## Mesalamine

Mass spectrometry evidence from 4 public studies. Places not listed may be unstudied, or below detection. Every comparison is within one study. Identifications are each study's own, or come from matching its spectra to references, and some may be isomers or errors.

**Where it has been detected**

* blood plasma (Homo sapiens)	1 study
* urine (Homo sapiens)	1 study
* urine (Rattus norvegicus)	1 study
* feces (microbial community with Homo sapiens)	1 study